PITHD1, PITH domain containing 1, Chlorocebus sabaeus [A0A0D9S888]

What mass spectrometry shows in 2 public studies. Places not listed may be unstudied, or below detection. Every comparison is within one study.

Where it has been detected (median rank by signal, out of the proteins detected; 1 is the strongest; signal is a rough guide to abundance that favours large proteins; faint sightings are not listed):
- Vero E6 cells (Chlorocebus sabaeus with Severe acute respiratory syndrome coronavirus 2); rank 3900 of 6100 (1 study)
- COS-7 cells; rank 4500 of 7900 (1 study)
- Vero E6 cells; rank 4200 of 6100 (1 study)